Coatomer subunit alpha (COPA), Bos taurus [Q27954]

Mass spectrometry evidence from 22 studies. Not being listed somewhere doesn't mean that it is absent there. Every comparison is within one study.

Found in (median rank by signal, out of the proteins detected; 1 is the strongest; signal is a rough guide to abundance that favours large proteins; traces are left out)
* rumen epithelium [no. 63 of 3000 (1 study)]
* MDBK cells [no. 100 of 3100 (1 study)]
* embryo [no. 84 of 1700 (1 study)]
* MDBK cells (Bos taurus with Caprine alphaherpesvirus 1) [no. 120 of 3100 (1 study)]
* anterior pituitary [no. 130 of 3800 (1 study)]
* 4-6 cell embryo [no. 96 of 1600 (1 study)]
* arcuate nucleus [no. 180 of 4300 (1 study)]
* 8-12 cell embryo [no. 120 of 1600 (1 study)]
* kidney [no. 380 of 5200 (1 study)]
* endometrial epithelial cells [no. 260 of 1700 (1 study)]
* blastocyst [no. 290 of 2200 (2 studies, 190 to 390)]
* submandibular gland [no. 360 of 3100 (1 study)]
* oocytes [no. 210 of 840 (1 study)]
* cumulus cells [no. 340 of 2100 (1 study)]
* corpus luteum [no. 330 of 1700 (1 study)]
* granulosa cells [no. 520 of 4100 (1 study)]
* peripheral blood lymphocytes [no. 360 of 1900 (1 study)]
* testis [no. 610 of 4400 (1 study)]
* myoblasts [no. 740 of 4800 (1 study)]
* milk somatic cells [no. 620 of 1500 (1 study)]

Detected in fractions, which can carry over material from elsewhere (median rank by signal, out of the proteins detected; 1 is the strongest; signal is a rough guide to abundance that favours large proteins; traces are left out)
* uterine fluid, extracellular vesicles [no. 270 of 1600 (2 studies, 67 to 480)]
* BL20 cells, extracellular vesicles (Bos taurus with Theileria annulata) [no. 210 of 810 (1 study)]

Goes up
* heat inactivation after EV depletion vs heat inactivation before EV depletion [small extracellular vesicles isolated by ultracentrifugation from foetal bovine serum]: 1.4x (n=3)

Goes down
* estrous cycle day 8-12 vs day 5-7 [corpus luteum of German Fleckvieh dairy cows]: 2.9x (n=8)